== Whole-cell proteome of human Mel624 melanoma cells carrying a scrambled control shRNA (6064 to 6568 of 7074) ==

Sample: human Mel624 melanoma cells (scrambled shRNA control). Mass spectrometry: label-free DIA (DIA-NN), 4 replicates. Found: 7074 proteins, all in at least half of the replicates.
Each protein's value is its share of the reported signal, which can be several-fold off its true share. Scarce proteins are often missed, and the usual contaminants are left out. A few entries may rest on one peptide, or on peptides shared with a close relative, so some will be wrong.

6064. AGPAT3  3.3 ppm
6065. PAPSS2  3.3 ppm
6066. PARD3  3.3 ppm
6067. RLIM  3.2 ppm
6068. ZMIZ2/ZMIZ1  3.2 ppm
6069. ENPP2  3.2 ppm
6070. SQOR  3.2 ppm
6071. ALCAM  3.2 ppm
6072. ITGA2  3.2 ppm
6073. TAF1B  3.2 ppm
6074. WASHC4  3.2 ppm
6075. THTPA  3.2 ppm, detected in 2 of 4
6076. PARP2  3.2 ppm
6077. TIPIN  3.2 ppm
6078. ALG8  3.2 ppm, detected in 3 of 4
6079. SLC12A7  3.2 ppm
6080. STING1  3.2 ppm
6081. DNAJB4  3.2 ppm
6082. SEMA7A  3.2 ppm
6083. SLC16A3  3.2 ppm
6084. USP15  3.2 ppm
6085. KIF21A  3.2 ppm
6086. BUB1B  3.2 ppm
6087. TMEM219  3.2 ppm
6088. NEIL2  3.2 ppm
6089. DSCC1  3.2 ppm
6090. TAPT1  3.2 ppm
6091. QSOX1  3.2 ppm
6092. RNF14  3.2 ppm
6093. ARHGEF18  3.2 ppm
6094. PIGO  3.2 ppm
6095. MLIP  3.2 ppm
6096. SCML4  3.2 ppm
6097. NUDT19  3.2 ppm
6098. ATXN1L  3.2 ppm
6099. LIAS  3.2 ppm
6100. SSX2  3.2 ppm
6101. CTNND2  3.2 ppm
6102. HPF1  3.2 ppm
6103. WWOX  3.2 ppm
6104. NRDE2  3.2 ppm
6105. MTLN  3.2 ppm
6106. NR4A1  3.2 ppm
6107. RIPOR1  3.2 ppm
6108. WDR37  3.2 ppm, detected in 2 of 4
6109. DPH3  3.2 ppm
6110. USP47  3.2 ppm
6111. ZFAND5  3.1 ppm
6112. SCAPER  3.1 ppm
6113. NR3C1  3.1 ppm
6114. PSMD10  3.1 ppm
6115. PIDD1  3.1 ppm
6116. ZFP2  3.1 ppm, detected in 3 of 4
6117. GINS1  3.1 ppm
6118. TNIP1  3.1 ppm, detected in 2 of 4
6119. KMT5A  3.1 ppm
6120. POMP  3.1 ppm
6121. NDC80  3.1 ppm
6122. RNF130  3.1 ppm
6123. CAPN7  3.1 ppm
6124. CSNK1G3  3.1 ppm
6125. MAGEA2/MAGEA3/MAGEA6  3.1 ppm
6126. IRF4  3.1 ppm
6127. TMCC1  3.1 ppm
6128. ARL14EP  3.1 ppm
6129. FRA10AC1  3.1 ppm
6130. PIK3R1  3.1 ppm
6131. NCDN  3.1 ppm
6132. NFKBIE  3.1 ppm
6133. GBP4  3.1 ppm, detected in 2 of 4
6134. TTC27  3.1 ppm
6135. TTC14  3.1 ppm
6136. CNEP1R1  3.1 ppm
6137. ZWINT  3.1 ppm
6138. ZNF8  3.1 ppm
6139. SS18L2  3.1 ppm
6140. ICE1  3 ppm
6141. PRKAG1  3 ppm, detected in 3 of 4
6142. SERPINA3  3 ppm
6143. TBC1D17  3 ppm
6144. FBXO38  3 ppm
6145. PARL  3 ppm
6146. HYCC1  3 ppm
6147. TVP23B  3 ppm
6148. IPO11  3 ppm
6149. EXOG  3 ppm
6150. SMARCAD1  3 ppm
6151. PRKD1  3 ppm
6152. CHST10  3 ppm
6153. NAV1  3 ppm
6154. RABEPK  3 ppm
6155. MAP4K2  3 ppm
6156. UBA52  3 ppm
6157. CHIC2  3 ppm, detected in 3 of 4
6158. DCAF6  3 ppm
6159. PPP6R2  3 ppm
6160. ARAF  3 ppm, detected in 3 of 4
6161. AHR  3 ppm
6162. FTSJ1  3 ppm
6163. NFATC2IP  3 ppm
6164. IFT81  3 ppm
6165. PARP4  3 ppm
6166. ASF1B  3 ppm
6167. VPS37A  3 ppm
6168. PTP4A2/PTP4A1  3 ppm
6169. ANKMY2  3 ppm
6170. PMS2  2.9 ppm
6171. TMEM39B  2.9 ppm
6172. IKBKB  2.9 ppm
6173. PTPRK  2.9 ppm
6174. NUDT16  2.9 ppm
6175. FAM107B  2.9 ppm
6176. AGPAT2  2.9 ppm
6177. MCRS1  2.9 ppm
6178. TMEM68  2.9 ppm
6179. SBNO1  2.9 ppm
6180. SGTB  2.9 ppm, detected in 3 of 4
6181. PAPOLG  2.9 ppm
6182. IFIH1  2.9 ppm, detected in 2 of 4
6183. NDRG2  2.9 ppm
6184. ZBTB7B  2.9 ppm
6185. IRF3  2.9 ppm
6186. HDAC6  2.9 ppm
6187. GPX4  2.9 ppm
6188. FNBP1L  2.9 ppm
6189. DENND2B  2.9 ppm
6190. FASTK  2.9 ppm
6191. FHIP2A  2.9 ppm
6192. RASSF3  2.9 ppm
6193. WDR45  2.9 ppm
6194. PRIM1  2.9 ppm
6195. RNF25  2.9 ppm, detected in 3 of 4
6196. BAIAP2L1  2.9 ppm
6197. MTG2  2.9 ppm
6198. SNX33  2.9 ppm
6199. CDC42BPA/CDC42BPB  2.9 ppm
6200. EFR3B  2.9 ppm
6201. SMG1  2.8 ppm
6202. RNF123  2.8 ppm
6203. KIAA1217  2.8 ppm
6204. SIRT3  2.8 ppm
6205. C2orf76  2.8 ppm
6206. PEX13  2.8 ppm
6207. SNX29  2.8 ppm
6208. ZBED4  2.8 ppm
6209. ANGEL2  2.8 ppm, detected in 3 of 4
6210. CHMP7  2.8 ppm, detected in 3 of 4
6211. MLLT6  2.8 ppm
6212. FZR1  2.8 ppm
6213. SMAP  2.8 ppm
6214. DOT1L  2.8 ppm
6215. RIMOC1  2.8 ppm
6216. BICRAL  2.8 ppm
6217. MTR  2.8 ppm
6218. POGK  2.8 ppm
6219. RBCK1  2.8 ppm
6220. WDR45B  2.8 ppm
6221. MNS1  2.8 ppm
6222. ATAD2B  2.8 ppm
6223. CCNB1  2.8 ppm
6224. RNASEL  2.8 ppm
6225. KIT  2.8 ppm
6226. UCKL1  2.8 ppm
6227. PDCD2L  2.8 ppm
6228. ZBTB17  2.8 ppm
6229. ZNF324  2.8 ppm
6230. TWNK  2.7 ppm
6231. FHIT  2.7 ppm
6232. S100A1  2.7 ppm
6233. UBE2F  2.7 ppm
6234. ARL2BP  2.7 ppm
6235. HERC1  2.7 ppm
6236. PRKAR2B  2.7 ppm
6237. ATAT1  2.7 ppm
6238. TTC19  2.7 ppm
6239. KIF3B/KIFC3  2.7 ppm
6240. KMT5C  2.7 ppm
6241. NFIA  2.7 ppm
6242. TSPYL4  2.7 ppm
6243. RPA3  2.7 ppm, detected in 2 of 4
6244. AEBP2  2.7 ppm
6245. TGFBRAP1  2.7 ppm
6246. ODF2  2.7 ppm
6247. SDC4  2.7 ppm, detected in 3 of 4
6248. CTNNAL1  2.7 ppm
6249. WDR44  2.7 ppm
6250. PIGX  2.7 ppm
6251. ANAPC2  2.7 ppm
6252. TRIM9  2.7 ppm
6253. HCFC2  2.7 ppm
6254. UBE2C  2.7 ppm
6255. TATDN3  2.7 ppm
6256. TTI2  2.7 ppm
6257. TBC1D13  2.7 ppm
6258. WDR13  2.7 ppm
6259. MTMR4  2.7 ppm
6260. SPRYD3  2.7 ppm
6261. STK38/STK38L  2.7 ppm, detected in 3 of 4
6262. SIX5  2.7 ppm
6263. TYMS  2.6 ppm
6264. AHDC1  2.6 ppm
6265. CENATAC  2.6 ppm
6266. KCND2  2.6 ppm
6267. ATXN3  2.6 ppm
6268. SPICE1  2.6 ppm
6269. TBX18  2.6 ppm
6270. ZC3H3  2.6 ppm
6271. EPB41L5  2.6 ppm
6272. RGS20  2.6 ppm
6273. DERPC  2.6 ppm
6274. WDR59  2.6 ppm
6275. ARHGAP24  2.6 ppm
6276. EDRF1  2.6 ppm, detected in 3 of 4
6277. TMEM87B  2.6 ppm
6278. TLN2  2.6 ppm
6279. SYTL1  2.6 ppm
6280. ATF6  2.6 ppm
6281. GTF3A  2.6 ppm
6282. EVI5  2.6 ppm
6283. AFAP1  2.6 ppm
6284. C2CD3  2.6 ppm
6285. DDR2  2.6 ppm
6286. ATG7  2.6 ppm
6287. LIMD1  2.6 ppm
6288. SLC49A4  2.6 ppm
6289. UBTD1  2.6 ppm
6290. TP53I3  2.6 ppm, detected in 3 of 4
6291. TNFRSF14  2.5 ppm
6292. ZNF114  2.5 ppm
6293. CDR2  2.5 ppm
6294. DPCD  2.5 ppm
6295. H2BC13  2.5 ppm
6296. CFAP57  2.5 ppm, detected in 3 of 4
6297. PANK2  2.5 ppm
6298. CEP170B  2.5 ppm
6299. E2F6  2.5 ppm
6300. MTUS1  2.5 ppm
6301. FUCA1  2.5 ppm
6302. ZNHIT1  2.5 ppm
6303. GMIP  2.5 ppm
6304. TJAP1  2.5 ppm
6305. BNIP2  2.5 ppm
6306. XPO6  2.5 ppm, detected in 3 of 4
6307. URGCP  2.5 ppm
6308. SETD5  2.5 ppm
6309. HSP90AA4P  2.5 ppm
6310. NUDT15  2.5 ppm
6311. ZNF654  2.5 ppm
6312. B4GALT7  2.5 ppm
6313. PRKCI  2.5 ppm
6314. TBC1D24  2.5 ppm
6315. HOXB4  2.5 ppm
6316. ZNF277  2.5 ppm
6317. OIP5  2.5 ppm
6318. ARHGAP26  2.5 ppm
6319. KCTD1  2.5 ppm, detected in 3 of 4
6320. JARID2  2.5 ppm
6321. BMPR2  2.5 ppm
6322. HAUS4  2.5 ppm
6323. NNMT  2.5 ppm
6324. BCL2L12  2.5 ppm
6325. ZNF845  2.4 ppm
6326. COL15A1  2.4 ppm
6327. ZZEF1  2.4 ppm
6328. CRBN  2.4 ppm
6329. CAPG  2.4 ppm
6330. PRUNE1  2.4 ppm, detected in 3 of 4
6331. ALKBH2  2.4 ppm
6332. NAA30  2.4 ppm
6333. RALGAPA1  2.4 ppm
6334. ZSCAN29  2.4 ppm
6335. MYO7A  2.4 ppm, detected in 3 of 4
6336. LPIN1  2.4 ppm
6337. TLE5  2.4 ppm
6338. BRPF3  2.4 ppm
6339. FOXO3  2.4 ppm
6340. RPAP2  2.4 ppm
6341. SP110  2.4 ppm
6342. TYW3  2.4 ppm
6343. CECR2  2.4 ppm
6344. ZKSCAN4  2.4 ppm
6345. ZFY/ZFX  2.4 ppm
6346. MAP7D3  2.4 ppm
6347. SMYD5  2.4 ppm
6348. ARFGEF1  2.4 ppm
6349. SI  2.4 ppm, detected in 3 of 4
6350. MOB2  2.4 ppm
6351. GALT  2.4 ppm
6352. GPANK1  2.4 ppm
6353. HMGN5  2.4 ppm
6354. MMAA  2.4 ppm
6355. BLMH  2.4 ppm
6356. CCSER2  2.4 ppm
6357. TSC2  2.4 ppm
6358. TRAF3IP1  2.4 ppm
6359. NPEPL1  2.3 ppm
6360. USP28  2.3 ppm
6361. BPGM  2.3 ppm
6362. CERS4  2.3 ppm
6363. ERICH1  2.3 ppm
6364. BRCA1  2.3 ppm
6365. CDC20  2.3 ppm
6366. STK38L  2.3 ppm
6367. APBB1  2.3 ppm
6368. TAMALIN  2.3 ppm
6369. SESTD1  2.3 ppm
6370. CHM  2.3 ppm
6371. AAMDC  2.3 ppm
6372. EFNB1  2.3 ppm
6373. LCORL  2.3 ppm
6374. PLCB1  2.3 ppm
6375. GLI3  2.3 ppm
6376. ZNF184  2.3 ppm
6377. UQCC6  2.3 ppm, detected in 3 of 4
6378. RNF112  2.3 ppm
6379. SHARPIN  2.3 ppm, detected in 3 of 4
6380. SPAG5  2.3 ppm
6381. SH2B1  2.3 ppm
6382. SMAD2  2.3 ppm
6383. TRAPPC8  2.3 ppm
6384. TM2D3  2.3 ppm
6385. SP140L  2.3 ppm
6386. IFNGR1  2.3 ppm
6387. MMP15  2.3 ppm
6388. PMM1  2.3 ppm
6389. L3MBTL2  2.3 ppm
6390. ABL2  2.3 ppm
6391. FOXP4  2.3 ppm
6392. SOWAHC  2.2 ppm
6393. TLK2  2.2 ppm
6394. ZMAT3  2.2 ppm
6395. HMMR  2.2 ppm
6396. PPP1R9A  2.2 ppm
6397. MINAR1  2.2 ppm
6398. SORBS2  2.2 ppm
6399. ZFAND2B  2.2 ppm
6400. HAUS7  2.2 ppm
6401. ATRIP  2.2 ppm
6402. ATG5  2.2 ppm
6403. TSC22D1  2.2 ppm
6404. HPS3  2.2 ppm
6405. GCA  2.2 ppm
6406. HOXB9  2.2 ppm
6407. KXD1  2.2 ppm
6408. PPP4R1  2.2 ppm
6409. HAUS5  2.2 ppm
6410. ERCC6L  2.2 ppm
6411. TCEAL3  2.2 ppm
6412. UBTD2  2.2 ppm
6413. RERE  2.2 ppm
6414. MED7  2.2 ppm
6415. PXMP4  2.2 ppm
6416. UPF3A  2.2 ppm
6417. TRAPPC6B  2.2 ppm
6418. GAN  2.2 ppm
6419. PDPK1  2.2 ppm
6420. NCKAP5L  2.2 ppm
6421. SLC7A11  2.2 ppm
6422. RPAIN  2.2 ppm
6423. VIPAS39  2.2 ppm
6424. PLEKHG4  2.2 ppm
6425. CDH19  2.2 ppm
6426. SAMD9  2.2 ppm, detected in 3 of 4
6427. DPH5  2.2 ppm
6428. SMAD4  2.2 ppm
6429. RNF6  2.2 ppm
6430. ZNF417  2.2 ppm
6431. PPP1R21  2.2 ppm
6432. ABRAXAS1  2.2 ppm
6433. NEO1  2.2 ppm
6434. BICD1  2.2 ppm
6435. RND3  2.1 ppm
6436. CLEC16A  2.1 ppm
6437. NDFIP2  2.1 ppm
6438. TNFRSF19  2.1 ppm
6439. MOCS2  2.1 ppm
6440. ZBTB14  2.1 ppm
6441. APOBEC3C  2.1 ppm
6442. CDKN2A  2.1 ppm, detected in 2 of 4
6443. ALKBH4  2.1 ppm, detected in 3 of 4
6444. FUT11  2.1 ppm
6445. TK1  2.1 ppm
6446. RSAD1  2.1 ppm
6447. CCM2  2.1 ppm
6448. GAK  2.1 ppm
6449. ACTR3B  2.1 ppm
6450. PPP1R3D  2.1 ppm
6451. ATP8B2  2.1 ppm
6452. QSER1  2.1 ppm
6453. PLAUR  2.1 ppm
6454. FBXO3  2.1 ppm, detected in 3 of 4
6455. SYP  2.1 ppm
6456. SUFU  2.1 ppm
6457. AKT2  2.1 ppm
6458. KDM6A  2.1 ppm, detected in 3 of 4
6459. C18orf63  2.1 ppm, detected in 3 of 4
6460. AACS  2.1 ppm
6461. DNA2  2.1 ppm
6462. DENND4A  2.1 ppm
6463. PMS2P11  2.1 ppm
6464. SNAP47  2.1 ppm
6465. TMTC4  2.1 ppm
6466. ATXN7L1  2.1 ppm
6467. NCOA7  2 ppm
6468. ZNF813  2 ppm
6469. CYBA  2 ppm, detected in 3 of 4
6470. PLEKHM2  2 ppm
6471. PUSL1  2 ppm
6472. ADD2  2 ppm
6473. CNTROB  2 ppm
6474. YJU2B  2 ppm
6475. TRADD  2 ppm
6476. ZNF48  2 ppm
6477. OBI1  2 ppm
6478. KIFC3  2 ppm
6479. SYDE1  2 ppm
6480. RBPMS2  2 ppm
6481. TUBGCP4  2 ppm
6482. KDM4A  2 ppm
6483. PIBF1  2 ppm
6484. ZNF773  2 ppm
6485. SHROOM2  2 ppm
6486. MRTFA/MRTFB  2 ppm, detected in 2 of 4
6487. ZFYVE1  2 ppm
6488. CHPF  2 ppm
6489. APPL2  2 ppm
6490. STMN3  2 ppm
6491. GBE1  2 ppm
6492. BOD1  2 ppm
6493. TELO2  2 ppm
6494. PDE4D  2 ppm, detected in 3 of 4
6495. SDSL  2 ppm
6496. MAP2  2 ppm
6497. ARAP2  2 ppm
6498. KNL1  2 ppm
6499. ZNHIT6  2 ppm
6500. HES1  1.9 ppm
6501. PCGF6  1.9 ppm
6502. NDUFAF6  1.9 ppm
6503. NR2C2AP  1.9 ppm
6504. GTSE1  1.9 ppm
6505. GLRX  1.9 ppm
6506. GSDME  1.9 ppm
6507. DIAPH3  1.9 ppm
6508. DERL2  1.9 ppm
6509. Mgu  1.9 ppm
6510. NECTIN3  1.9 ppm
6511. NADSYN1  1.9 ppm
6512. TTC38  1.9 ppm
6513. NFKBIL1  1.9 ppm
6514. BACH1  1.9 ppm, detected in 3 of 4
6515. ATP11B  1.9 ppm
6516. CDK6  1.9 ppm, detected in 3 of 4
6517. IL20RA  1.9 ppm
6518. ESCO2  1.9 ppm
6519. B3GNT2  1.9 ppm
6520. ZNF827  1.9 ppm
6521. DDX11L8/DDX12P  1.9 ppm
6522. SLC25A44  1.9 ppm
6523. GEN1  1.9 ppm
6524. TAB2  1.9 ppm
6525. ABCD4  1.9 ppm
6526. LYSMD1  1.9 ppm
6527. TACC3  1.9 ppm
6528. PROSER2  1.9 ppm
6529. ZNF503/ZNF703  1.9 ppm
6530. CASZ1  1.9 ppm
6531. RGL2  1.8 ppm
6532. ASDURF  1.8 ppm
6533. SLC25A40  1.8 ppm, detected in 3 of 4
6534. ZNF771  1.8 ppm
6535. ASRGL1  1.8 ppm
6536. OPTN  1.8 ppm
6537. KLC4  1.8 ppm
6538. FOCAD  1.8 ppm
6539. ZHX2  1.8 ppm
6540. CCDC91  1.8 ppm
6541. ALAD  1.8 ppm
6542. BCL2A1  1.8 ppm
6543. TPRKB  1.8 ppm
6544. KIF18A  1.8 ppm
6545. TSR3  1.8 ppm
6546. RAPGEF6  1.8 ppm
6547. CCDC28B  1.8 ppm
6548. MIS18BP1  1.8 ppm
6549. CRIP2  1.8 ppm
6550. FEM1B  1.8 ppm
6551. IL4I1  1.8 ppm
6552. ZWILCH  1.8 ppm
6553. ZSCAN25  1.8 ppm
6554. EPC2  1.8 ppm
6555. VRK2  1.8 ppm
6556. BRWD3  1.8 ppm, detected in 3 of 4
6557. DESI1  1.8 ppm
6558. HDHD2  1.8 ppm
6559. NABP2  1.8 ppm
6560. COL5A3  1.8 ppm, detected in 3 of 4
6561. MON1B  1.8 ppm
6562. YOD1  1.8 ppm
6563. ACBD6  1.8 ppm
6564. MFSD9  1.7 ppm
6565. PRELID1  1.7 ppm
6566. POLR3H  1.7 ppm
6567. DDX59  1.7 ppm
6568. STAT6  1.7 ppm